== Rattus norvegicus Hnrnpab – Heterogeneous nuclear ribonucleoprotein A/B ==

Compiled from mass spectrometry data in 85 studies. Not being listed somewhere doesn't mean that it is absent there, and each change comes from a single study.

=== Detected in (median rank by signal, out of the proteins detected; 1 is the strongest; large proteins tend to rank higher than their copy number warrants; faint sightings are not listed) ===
- heart primordium; rank 87 of 7200 (1 study)
- INS-1E cells; rank 120 of 10000 (1 study)
- cultured neuronal cells; rank 92 of 6300 (1 study)
- INS-1 cells; rank 88 of 5000 (1 study)
- oligodendrocyte precursor cells; rank 83 of 3400 (1 study)
- primitive heart tube; rank 150 of 7100 (1 study)
- ovary; rank 120 of 2400 (1 study)
- R28 cells; rank 160 of 4200 (1 study)
- atrial cardiomyocytes; rank 180 of 4400 (1 study)
- lung; rank 270 of 7600 (2 studies, 240 to 310)
- NR8383 cells; rank 260 of 6000 (1 study)
- astrocytes; rank 160 of 2200 (2 studies, 86 to 230)
- bone marrow mesenchymal stromal cells; rank 290 of 7300 (1 study)
- PC12 cells; rank 240 of 3700 (2 studies, 130 to 340)
- RCS cells; rank 240 of 3400 (1 study)
- cortical neurons; rank 250 of 3300 (2 studies, 210 to 280)
- submandibular gland; rank 350 of 4700 (1 study)
- cerebellum molecular layer; rank 360 of 5100 (1 study)
- prostate; rank 380 of 3900 (1 study)
- testis; rank 410 of 4400 (2 studies, 260 to 560)
- periodontal ligament; rank 89 of 190 (1 study)
- C6 cells; rank 180 of 770 (1 study)
- cardiac fibroblasts; rank 360 of 2800 (1 study)
- kidney; rank 490 of 5100 (3 studies, 450 to 800)
- colon; rank 320 of 1800 (1 study)
- cerebellar white matter; rank 560 of 4900 (1 study)
- cardiomyocytes; rank 560 of 4000 (3 studies, 150 to 710)
- skeletal muscle; rank 550 of 3400 (1 study)
- neurointermediate lobe of pituitary; rank 810 of 7000 (1 study)
- right ventricle; rank 730 of 5300 (1 study)
- left atrium; rank 760 of 5600 (1 study)
- right atrium; rank 790 of 5700 (1 study)
- cardiomyocyte-neuron co-culture; rank 520 of 2500 (1 study)
- left ventricle; rank 820 of 5400 (1 study)
- glomerulus; rank 880 of 6200 (1 study)
- cochlea; rank 520 of 2000 (1 study)
- liver; rank 690 of 3500 (7 studies, 570 to 910)
- heart left ventricle; rank 670 of 3300 (3 studies, 320 to 1200)
- trigeminal ganglion; rank 870 of 4800 (1 study)
- frontal cortex; rank 970 of 5800 (2 studies, 390 to 1600)
- skin; rank 360 of 780 (1 study)
- primary hepatocytes; rank 620 of 2200 (1 study)
- nucleus accumbens; rank 1100 of 5900 (2 studies, 580 to 1600)
- kidney tubules; rank 1200 of 5900 (1 study)
- Sertoli cells; rank 1200 of 4400 (1 study)
- heart; rank 810 of 2100 (7 studies, 350 to 990)
- hippocampus; rank 1200 of 4400 (9 studies, middle half 1100 to 1400)
- cerebral cortex; rank 1200 of 3900 (1 study)
- thymus; rank 1100 of 3800 (1 study)
- spermatids; rank 1300 of 4200 (1 study)
- medial amygdala; rank 1400 of 4500 (1 study)
- brain; rank 1200 of 3300 (5 studies, 1000 to 1300)
- neocortex; rank 1200 of 3300 (1 study)
- spermatocytes; rank 1400 of 4300 (1 study)
- medial prefrontal cortex; rank 1500 of 4500 (1 study)
- spinal cord; rank 2000 of 6700 (2 studies, 1700 to 2200)
- biotube graft; rank 1100 of 1600 (1 study)
- spinal dorsal horn; rank 1200 of 1700 (1 study)

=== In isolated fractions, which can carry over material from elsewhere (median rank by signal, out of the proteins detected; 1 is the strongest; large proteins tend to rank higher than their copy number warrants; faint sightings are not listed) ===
- INS-1E cells, membranes; rank 55 of 9300 (1 study)
- INS-1E cells, nucleus; rank 120 of 9300 (1 study)
- liver, microsomes; rank 95 of 5400 (1 study)
- cultured neuronal cells, culture medium; rank 85 of 2900 (1 study)
- forebrain, nucleus; rank 53 of 850 (1 study)
- INS-1E cells, cytoplasm; rank 650 of 6800 (1 study)
- cardiomyocytes, membranes and myofilaments; rank 330 of 1500 (1 study)
- outer renal cortex, depleted of abundant proteins; rank 380 of 1500 (1 study)
- juxtamedullary renal cortex, depleted of abundant proteins; rank 400 of 1500 (1 study)
- hippocampus, synaptoneurosomes; rank 840 of 3800 (1 study)
- frontal cortex, synaptosomes; rank 1200 of 6700 (1 study)

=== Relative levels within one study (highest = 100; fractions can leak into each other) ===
- lung 100, testis 96, kidney 78, skeletal muscle 45
- testis 100, liver 74, kidney 72, brain 42
- fractions of INS-1E cells: nucleus 100, membranes 95, whole 57, cytoplasm 16

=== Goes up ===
- liver of male Sprague-Dawley rats; pork protein diet vs casein diet: 1.8× (n=10)

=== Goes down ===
- membrane-enriched fraction of rat L6 myoblast cell line differentiated into myotubes; 3 days of differentiation vs undifferentiated myoblasts: 1.4× (n=3)
- membrane-enriched fraction of rat L6 myoblast cell line differentiated into myotubes; 7-day myotubes vs undifferentiated myoblasts: 1.6× (n=3)

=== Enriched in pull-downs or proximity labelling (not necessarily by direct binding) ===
- RNA-interactome-capture pull-downs from cultured neonatal rat cardiomyocytes; UV crosslinked vs non-crosslinked, phenylephrine-treated cells: 2.4× (n=2)

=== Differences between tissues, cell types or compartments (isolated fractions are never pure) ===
- Rattus norvegicus INS-1E cells; cytoplasm vs total lysate: 4.7× lower (n=3)
- Rattus norvegicus INS-1E cells; nucleus vs total lysate: 1.7× higher (n=3)
- Rattus norvegicus; leg muscle vs kidney: 1.6× lower (n=4)

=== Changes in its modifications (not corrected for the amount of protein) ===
- S260 phosphorylation (Q9QX80): differentiated rat L6 myotubes; hyperosmotic stress vs untreated: 3.4× higher (n=3)